Human regulatory T cell extracellular vesicles: protein content at rest [1-211 of 845]

Regulatory T cells, a CD4+ subset that restrains immune responses, were obtained from human blood and kept without stimulation. Vesicles they released during 48 hours in serum-free culture were purified from the conditioned medium by centrifugation and size-exclusion chromatography.

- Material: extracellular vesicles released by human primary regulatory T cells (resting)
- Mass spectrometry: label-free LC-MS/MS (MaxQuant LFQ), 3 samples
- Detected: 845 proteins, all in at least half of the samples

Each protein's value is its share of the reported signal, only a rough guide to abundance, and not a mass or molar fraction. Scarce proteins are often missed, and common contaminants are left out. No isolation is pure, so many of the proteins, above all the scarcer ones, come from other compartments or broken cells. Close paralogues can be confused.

- ACTG1 – Actin gamma 1	100000 ppm
- MSN – Moesin	52000 ppm
- ANXA6 – Annexin A6	51000 ppm
- HLA-A – HLA class I histocompatibility antigen, A alpha chain	29000 ppm
- B2M – Beta-2-microglobulin	28000 ppm
- PTPRC – Receptor-type tyrosine-protein phosphatase C	27000 ppm
- H4C1 – Histone H4	23000 ppm
- HLA-B – HLA class I histocompatibility antigen, B alpha chain	21000 ppm
- H2BC13/H2BC14/H2BC15/… – Histone H2B type 1-L	20000 ppm
- H2AC18/H2AC20 – Histone H2A type 2-A	15000 ppm
- EZR – Ezrin	14000 ppm
- CFL1 – Cofilin-1	14000 ppm
- GNAI2 – Guanine nucleotide-binding protein G(i) subunit alpha-2	13000 ppm
- MYH9 – Myosin-9	12000 ppm
- LCP1 – Plastin-2	11000 ppm
- ENO1 – Alpha-enolase	11000 ppm
- CLIC1 – Chloride intracellular channel protein 1	11000 ppm
- H3C15 – Histone H3.2	11000 ppm
- ANXA2/ANXA2P2 – Annexin A2	11000 ppm
- GAPDH – Glyceraldehyde-3-phosphate dehydrogenase	10000 ppm
- YWHAZ – 14-3-3 protein zeta/delta	9600 ppm
- MYO1G – Unconventional myosin-Ig	8800 ppm
- ANXA1 – Annexin A1	8600 ppm
- GNB1 – Guanine nucleotide-binding protein G(I)/G(S)/G(T) subunit beta-1	8400 ppm
- CALM3/CALM2/CALM1 – Calmodulin-3	8200 ppm
- PKM – Pyruvate kinase PKM	7800 ppm
- ITGAL – Integrin alpha-L	7800 ppm
- ITGB2 – Integrin beta-2	7200 ppm
- EHD1 – EH domain-containing protein 1	7100 ppm
- PFN1 – Profilin-1	7000 ppm
- CORO1A – Coronin-1A	6900 ppm
- FLNA – Filamin-A	6500 ppm
- RAP1B – Ras-related protein Rap-1b	6300 ppm
- ACTC1/ACTG2/ACTA2/… – Actin, alpha cardiac muscle 1	6200 ppm
- CD53 – Leukocyte surface antigen CD53	6200 ppm
- CD44 – CD44 antigen	5600 ppm
- HSPA8 – Heat shock cognate 71 kDa protein	5400 ppm
- NHERF1 – Na(+)/H(+) exchange regulatory cofactor NHE-RF1	5400 ppm
- HLA-C – HLA class I histocompatibility antigen, C alpha chain	5200 ppm
- ALDOA – Fructose-bisphosphate aldolase A	4600 ppm
- TUBA1B – Tubulin alpha-1B chain	4400 ppm
- HSP90AB1 – Heat shock protein HSP 90-beta	4400 ppm
- WDR1 – WD repeat-containing protein 1	4300 ppm
- RHOA – Transforming protein RhoA	4200 ppm
- HLA-DRA – HLA class II histocompatibility antigen, DR alpha chain	4200 ppm
- EEF1A1/EEF1A1P5 – Elongation factor 1-alpha 1	4000 ppm
- HLA-DRB1 – HLA class II histocompatibility antigen, DRB1 beta chain	4000 ppm
- ARHGDIB – Rho GDP-dissociation inhibitor 2	4000 ppm
- PGK1 – Phosphoglycerate kinase 1	4000 ppm
- RAC2 – Ras-related C3 botulinum toxin substrate 2	4000 ppm
- CLTC – Clathrin heavy chain 1	3900 ppm
- VIM – Vimentin	3800 ppm
- ITGA4 – Integrin alpha-4	3800 ppm
- PPIA – Peptidyl-prolyl cis-trans isomerase A	3700 ppm
- YWHAB – 14-3-3 protein beta/alpha	3700 ppm
- LCK – Tyrosine-protein kinase Lck	3500 ppm
- MS4A1 – B-lymphocyte antigen CD20	3400 ppm
- CD82 – CD82 antigen	3400 ppm
- ANXA5 – Annexin A5	3400 ppm
- ACTR3 – Actin-related protein 3	3300 ppm
- ACTN4 – Alpha-actinin-4	3200 ppm
- IQGAP1 – Ras GTPase-activating-like protein IQGAP1	3000 ppm
- RPS27A – Ubiquitin-ribosomal protein eS31 fusion protein	2800 ppm
- CD3E – T-cell surface glycoprotein CD3 epsilon chain	2800 ppm
- H1-2 – Histone H1.2	2600 ppm
- TPI1 – Triosephosphate isomerase	2600 ppm
- TLN1 – Talin-1	2600 ppm
- CD81 – CD81 antigen	2600 ppm
- CD247 – T-cell surface glycoprotein CD3 zeta chain	2500 ppm
- ATP1A1 – Sodium/potassium-transporting ATPase subunit alpha-1	2500 ppm
- CAP1 – Adenylyl cyclase-associated protein 1	2500 ppm
- PTPN6 – Tyrosine-protein phosphatase non-receptor type 6	2400 ppm
- SPTAN1 – Spectrin alpha chain, non-erythrocytic 1	2300 ppm
- CXCR4 – C-X-C chemokine receptor type 4	2200 ppm
- GDI2 – Rab GDP dissociation inhibitor beta	2200 ppm
- LDHB – L-lactate dehydrogenase B chain	2200 ppm
- CDC42 – Cell division control protein 42 homolog	2200 ppm
- ITGB1 – Integrin beta-1	2200 ppm
- STK10 – Serine/threonine-protein kinase 10	2200 ppm
- SPN – Leukosialin	2200 ppm
- SIT1 – Signaling threshold-regulating transmembrane adapter 1	2100 ppm
- ANXA11 – Annexin A11	2100 ppm
- LDHA – L-lactate dehydrogenase A chain	2100 ppm
- CD5 – T-cell surface glycoprotein CD5	2000 ppm
- NUMA1 – Nuclear mitotic apparatus protein 1	2000 ppm
- EEF2 – Elongation factor 2	1900 ppm
- CD48 – CD48 antigen	1900 ppm
- AHNAK – Neuroblast differentiation-associated protein AHNAK	1900 ppm
- ARF1 – ADP-ribosylation factor 1	1800 ppm
- TUBB4B – Tubulin beta-4B chain	1800 ppm
- RHOG – Rho-related GTP-binding protein RhoG	1800 ppm
- C16orf54 – Transmembrane protein C16orf54	1800 ppm
- CD37 – Leukocyte antigen CD37	1800 ppm
- TPM3 – Tropomyosin 3	1800 ppm
- SDCBP – Syntenin-1	1700 ppm
- GLIPR2 – Golgi-associated plant pathogenesis-related protein 1	1700 ppm
- MIF – Macrophage migration inhibitory factor	1700 ppm, seen in 2 of 3
- ANXA4 – Annexin A4	1600 ppm
- SELPLG – P-selectin glycoprotein ligand 1	1600 ppm
- BASP1 – Brain acid soluble protein 1	1600 ppm
- SPTBN1 – Spectrin beta chain, non-erythrocytic 1	1600 ppm
- CD2 – T-cell surface antigen CD2	1600 ppm
- ADGRE5 – Adhesion G protein-coupled receptor E5	1600 ppm
- GNAI3 – Guanine nucleotide-binding protein G(i) subunit alpha-3	1500 ppm
- MVP – Major vault protein	1500 ppm
- CAPZA1 – F-actin-capping protein subunit alpha-1	1500 ppm
- EHD4 – EH domain-containing protein 4	1500 ppm
- CIB1 – Calcium and integrin-binding protein 1	1500 ppm
- CD4 – T-cell surface glycoprotein CD4	1500 ppm
- LGALS3BP – Galectin-3-binding protein	1400 ppm
- PTPRCAP – Protein tyrosine phosphatase receptor type C-associated protein	1400 ppm
- ACTR2 – Actin-related protein 2	1400 ppm
- IQGAP2 – Ras GTPase-activating-like protein IQGAP2	1400 ppm
- UBE2V1 – Ubiquitin-conjugating enzyme E2 variant 1	1400 ppm, seen in 2 of 3
- ARHGDIA – Rho GDP-dissociation inhibitor 1	1400 ppm
- ADAM10 – Disintegrin and metalloproteinase domain-containing protein 10	1400 ppm
- ARPC1B – Actin-related protein 2/3 complex subunit 1B	1400 ppm
- IGSF8 – Immunoglobulin superfamily member 8	1300 ppm
- ICAM3 – Intercellular adhesion molecule 3	1300 ppm
- STAT1 – Signal transducer and activator of transcription 1-alpha/beta	1300 ppm
- EPB41 – Protein 4.1	1300 ppm
- RAB8A – Ras-related protein Rab-8A	1300 ppm
- SLC3A2 – Amino acid transporter heavy chain SLC3A2	1300 ppm
- ARPC2 – Actin-related protein 2/3 complex subunit 2	1300 ppm
- HSP90AA1 – Heat shock protein HSP 90-alpha	1200 ppm
- STOM – Stomatin	1200 ppm
- GNB2 – Guanine nucleotide-binding protein G(I)/G(S)/G(T) subunit beta-2	1200 ppm
- FERMT3 – Fermitin family homolog 3	1200 ppm
- CD99 – CD99 antigen	1200 ppm
- PDCD6IP – Programmed cell death 6-interacting protein	1200 ppm
- TAGLN2 – Transgelin-2	1200 ppm
- TRB/TRBC2 – T cell receptor beta chain MC.7.G5	1200 ppm
- VCP – Transitional endoplasmic reticulum ATPase	1100 ppm
- FMNL1 – Formin-like protein 1	1100 ppm
- PGAM1 – Phosphoglycerate mutase 1	1100 ppm
- PRDX1 – Peroxiredoxin-1	1100 ppm
- CAPZB – F-actin-capping protein subunit beta	1100 ppm
- RAN – GTP-binding nuclear protein Ran	1100 ppm
- COTL1 – Coactosin-like protein	1100 ppm
- CD3D – T-cell surface glycoprotein CD3 delta chain	1100 ppm
- MYL6 – Myosin light chain 6	990 ppm
- ARPC4 – Actin-related protein 2/3 complex subunit 4	990 ppm
- RASAL3 – RAS protein activator like-3	980 ppm
- PAG1 – Phosphoprotein associated with glycosphingolipid-enriched microdomains 1	970 ppm
- ARF6 – ADP-ribosylation factor 6	960 ppm
- RIPOR2 – Rho family-interacting cell polarization regulator 2	960 ppm
- CYFIP2 – Cytoplasmic FMR1-interacting protein 2	950 ppm
- CD3G – T-cell surface glycoprotein CD3 gamma chain	950 ppm
- RPSA – Small ribosomal subunit protein uS2	950 ppm
- ICAM1 – Intercellular adhesion molecule 1	940 ppm
- TUBB – Tubulin beta chain	920 ppm
- DPP4 – Dipeptidyl peptidase 4	920 ppm
- EIF4A1 – Eukaryotic initiation factor 4A-I	910 ppm
- EIF3L – Eukaryotic translation initiation factor 3 subunit L	900 ppm
- CD38 – ADP-ribosyl cyclase/cyclic ADP-ribose hydrolase 1	890 ppm
- TSPAN14 – Tetraspanin-14	880 ppm
- DIP2B – Disco-interacting protein 2 homolog B	870 ppm
- RACK1 – Small ribosomal subunit protein RACK1	860 ppm
- ATP2B4 – Plasma membrane calcium-transporting ATPase 4	860 ppm
- GNG2 – Guanine nucleotide-binding protein G(I)/G(S)/G(O) subunit gamma-2	850 ppm
- SH3BGRL3 – SH3 domain-binding glutamic acid-rich-like protein 3	850 ppm
- PPP1CA – Serine/threonine-protein phosphatase PP1-alpha catalytic subunit	840 ppm
- RAB11B – Ras-related protein Rab-11B	840 ppm
- ITGAM – Integrin alpha-M	830 ppm
- HSPA1B/HSPA1A – Heat shock 70 kDa protein 1B	830 ppm
- GPI – Glucose-6-phosphate isomerase	820 ppm
- RPS8 – Small ribosomal subunit protein eS8	820 ppm
- RPS3 – Small ribosomal subunit protein uS3	810 ppm
- H3-7 – Histone H3-7	800 ppm
- WARS1 – Tryptophan--tRNA ligase, cytoplasmic	800 ppm
- ANXA7 – Annexin A7	800 ppm
- IGLL5/IGLC1 – Immunoglobulin lambda-like polypeptide 5	790 ppm
- BSG – Basigin	780 ppm
- UBA1 – Ubiquitin-like modifier-activating enzyme 1	780 ppm
- RAB35 – Ras-related protein Rab-35	780 ppm
- PEBP1 – Phosphatidylethanolamine-binding protein 1	770 ppm
- LYN – Tyrosine-protein kinase Lyn	770 ppm
- FASN – Fatty acid synthase	760 ppm
- SLC44A2 – Choline transporter-like protein 2	760 ppm
- CYRIB – CYFIP-related Rac1 interactor B	730 ppm
- TMC6 – Transmembrane channel-like protein 6	720 ppm
- RAP2C – Ras-related protein Rap-2c	690 ppm
- ARPC3 – Actin-related protein 2/3 complex subunit 3	690 ppm
- CCT2 – T-complex protein 1 subunit beta	670 ppm
- MINK1 – Misshapen-like kinase 1	660 ppm
- S100A4 – Protein S100-A4	660 ppm
- YWHAG – 14-3-3 protein gamma	650 ppm
- CD6 – T-cell differentiation antigen CD6	640 ppm
- RPL4 – Large ribosomal subunit protein uL4	640 ppm
- RFTN1 – Raftlin	640 ppm
- CD47 – Leukocyte surface antigen CD47	640 ppm
- TCP1 – T-complex protein 1 subunit alpha	640 ppm
- YWHAQ – 14-3-3 protein theta	630 ppm
- GNAS – Guanine nucleotide-binding protein G(s) subunit alpha isoforms XLas	630 ppm
- CNP – 2',3'-cyclic-nucleotide 3'-phosphodiesterase	630 ppm
- H1-5 – Histone H1.5	620 ppm
- BST2 – Bone marrow stromal antigen 2	620 ppm
- MARCKS – Myristoylated alanine-rich C-kinase substrate	610 ppm
- RPS9 – Small ribosomal subunit protein uS4	610 ppm
- TMC8 – Transmembrane channel-like protein 8	610 ppm
- RAB5C – Ras-related protein Rab-5C	590 ppm
- RPS2 – Small ribosomal subunit protein uS5	580 ppm
- DOCK10 – Dedicator of cytokinesis protein 10	560 ppm
- PSME1 – Proteasome activator complex subunit 1	560 ppm
- GSTP1 – Glutathione S-transferase P	560 ppm
- SLC1A5 – Neutral amino acid transporter B(0)	550 ppm
- S100A11 – Protein S100-A11	550 ppm
- RAB7A – Ras-related protein Rab-7a	550 ppm
- GMFG – Glia maturation factor gamma	550 ppm
- CCT5 – T-complex protein 1 subunit epsilon	550 ppm
- LGALS1 – Galectin-1	540 ppm

The membrane-cytoskeleton interface dominates, with actin, moesin, ezrin, cofilin and plastin-2. Surface leukocyte proteins are also abundant, including CD45, MHC class I with beta-2-microglobulin, the LFA-1 integrin chains ITGAL and ITGB2, CD53 and CD44. The T cell adhesion receptor CD2 and the SLAM family member SLAMF6 are also detected.